## PHD2-GFP interaction partners in Plasmodium falciparum blood-stage nuclear extract

The PHD-finger protein PHD2 (PF3D7_1433400) was endogenously tagged with GFP in P. falciparum 3D7. It was then pulled down on GFP-trap beads from native nuclear extract of mixed-stage asexual blood-stage parasites. Control pull-downs used GFP-trap beads on nuclear extract from parasites that do not carry a GFP-tagged protein. PHD-finger domains commonly read methylated histone H3K4.

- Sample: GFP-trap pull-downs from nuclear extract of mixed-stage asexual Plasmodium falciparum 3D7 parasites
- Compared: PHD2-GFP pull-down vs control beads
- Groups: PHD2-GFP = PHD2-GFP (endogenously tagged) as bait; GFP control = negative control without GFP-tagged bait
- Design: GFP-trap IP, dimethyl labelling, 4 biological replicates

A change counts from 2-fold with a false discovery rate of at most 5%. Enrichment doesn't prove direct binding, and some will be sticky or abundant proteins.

Of 336 proteins compared, 77 were enriched.

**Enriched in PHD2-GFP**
- PF3D7_1019700 (Uncharacterized protein); 57×, q=0.006
- PF3D7_0604100 (AP2 domain transcription factor); 21×, q=0.006
- PF3D7_1425900 (Protein HGH1 N-terminal domain-containing protein); 21×, q=0.003
- PF3D7_1433400 (Zinc finger protein, putative); 20×, q=0.004
- PF3D7_1014600 (Transcriptional coactivator ADA2); 19×, q=0.001
- PF3D7_0823300 (histone acetyltransferase); 17×, q=0.001
- PF3D7_0710200 (Uncharacterized protein); 15×, q=0.006
- PF3D7_0919000 (Nucleosome assembly protein); 15×, q=0.001
- PF3D7_1146600 (Oocyst rupture protein 1, putative); 13×, q=0.01
- PF3D7_0212100 (Transcription factor with AP2 domain(S)); 10×, q=0.001
- PF3D7_1143100 (AP2 domain transcription factor AP2-O, putative); 9.1×, q=0.001
- PF3D7_1023900 (Chromodomain-helicase-DNA-binding protein 1 homolog, putative); 8.4×, q=0.001
- PF3D7_0817300 (Asparagine-rich antigen); 8.3×, q=0.003
- PF3D7_1451200 (Uncharacterized protein); 7.9×, q=0.001
- PF3D7_0802100 (AP2 domain transcription factor, putative); 7.4×, q=0.003
- PF3D7_0309300 (carnosine N-methyltransferase); 7.2×, q=0.01
- PF3D7_1362200 (RuvB-like helicase); 7.1×, q=0.001
- PF3D7_1422800 (Actin-related protein, putative); 6.9×, q=0.01
- PF08_0048 (Probable ATP-dependent helicase PF08_0048); 6.9×, q=0.002
- PF3D7_1128000; 6.8×, q=0.001
- 14-3-3I (14-3-3 protein I); 6.7×, q=0.001
- PF3D7_0505200 (Actin-like protein, putative); 6.4×, q=0.001
- PF3D7_0306100 (Uncharacterized protein); 6.4×, q=0.001
- PF3D7_1473700 (Nucleoporin NUP116/NSP116, putative); 6.1×, q=0.001
- PF3D7_0807000 (YEATS domain-containing protein, putative); 6.1×, q=0.003
- PF3D7_1205800 (High mobility group protein B3, putative); 6×, q=0.001
- PF3D7_0611800 (Uncharacterized protein); 6×, q=0.01
- PF3D7_0525300 (Uncharacterized protein); 5.8×, q=0.02
- PF3D7_1329500 (Uncharacterized protein); 5.8×, q=0.02
- PF3D7_1119700 (Uncharacterized protein); 5.6×, q=0.01
- PF3D7_1008800 (Nucleolar protein 5, putative); 5.5×, q=0.02
- PF3D7_1466400 (AP2 domain transcription factor AP2-EXP); 5.5×, q=0.001
- PF3D7_1106000 (RuvB-like helicase); 5.4×, q=0.001
- PF3D7_1248700 (Uncharacterized protein); 5.3×, q=0.001
- PF3D7_1464000 (YL1 nuclear protein, putative); 5.3×, q=0.03
- ACT1 (Actin-1); 5×, q=0.001
- PF3D7_1008100 (Zinc finger protein, putative); 4.7×, q=0.001
- PF3D7_0501100; 4.6×, q=0.002
- PF3D7_1007700 (AP2 domain transcription factor AP2-I); 4.5×, q=0.001
- PF3D7_1475600 (Bromodomain protein, putative); 4.4×, q=0.01
- PF3D7_1472200 (histone deacetylase); 4.3×, q=0.001
- PF3D7_0719300 (Actin-related protein, putative); 4.3×, q=0.001
- PF14_0175 (Protein PF3D7_1417600); 4.2×, q=0.001
- PF3D7_1103600 (Actin-like protein, putative); 4.2×, q=0.001
- PF3D7_1225200 (SANT domain-containing protein); 4.2×, q=0.003
- PF3D7_1414300 (60S ribosomal protein L10, putative); 4.1×, q=0.001
- PF3D7_0629200 (DnaJ protein, putative); 4.1×, q=0.001
- PF3D7_1234100 (Bromodomain protein, putative); 4×, q=0.003
- PF3D7_1037300 (ADP/ATP translocase); 3.8×, q=0.001
- PF3D7_1134800 (Coatomer subunit delta); 3.8×, q=0.003
- PF3D7_1210600 (Kelch domain-containing protein); 3.8×, q=0.04
- PF3D7_1211400 (Heat shock protein DNAJ homologue Pfj4); 3.7×, q=0.001
- MAL13P1.304 (Uncharacterized protein MAL13P1.304); 3.6×, q=0.01
- PF3D7_1104200 (Chromatin remodeling protein); 3.6×, q=0.001
- PF3D7_1220900 (Heterochromatin protein 1); 3.3×, q=0.002
- PF3D7_0807300 (Ras-related protein Rab-18); 3.3×, q=0.002
- PF3D7_1437900 (HSP40, subfamily A); 3.2×, q=0.001
- PF3D7_1439500 (Oocyst rupture protein 2, putative); 3.1×, q=0.04
- PF3D7_1419000 (FHA domain-containing protein); 3×, q=0.02
- PF3D7_1465900 (40S ribosomal protein S3); 3×, q=0.001
- PF3D7_0812400 (Importin subunit alpha); 2.9×, q=0.004
- PF3D7_0706000 (Importin-7, putative); 2.8×, q=0.02
- ALBA1 (DNA/RNA-binding protein ALBA1); 2.7×, q=0.001
- PF3D7_1449500 (AP2 domain transcription factor AP2-O5, putative); 2.7×, q=0.002
- PF3D7_1331800 (60S ribosomal protein L23, putative); 2.5×, q=0.002
- PF3D7_0516200 (40S ribosomal protein S11); 2.5×, q=0.002
- P11144 (Heat shock 70 kDa protein); 2.5×, q=0.004
- PF3D7_1033700 (Bromodomain protein 1); 2.4×, q=0.01
- PF3D7_1309100 (60S ribosomal protein L24, putative); 2.3×, q=0.003
- PF3D7_1212900 (Bromodomain protein 2, putative); 2.3×, q=0.02
- SET1 (Putative histone-lysine N-methyltransferase 1); 2.2×, q=0.03
- PFD0985w (AP2/ERF domain-containing protein PFD0985w); 2.1×, q=0.02
- PF3D7_0703500 (Erythrocyte membrane-associated antigen); 2.1×, q=0.004
- PF3D7_1366300 (Uncharacterized protein); 2.1×, q=0.007
- PF3D7_1340300 (Nucleolar complex protein 2, putative); 2×, q=0.009
- PF3D7_1242700 (40S ribosomal protein S17, putative); 2×, q=0.003
- PF3D7_1239200 (AP2 domain transcription factor, putative); 2×, q=0.009

PHD2 is recovered with the histone acetyltransferase GCN5 (PF3D7_0823300) and its coactivator ADA2, which form the core of a SAGA-like complex, and with several AP2-family transcription factors. The second PHD-finger protein, PHD1 (PF3D7_1008100), is also enriched, though less strongly. The four replicates are two label-swapped technical pairs from two independent nuclear extracts.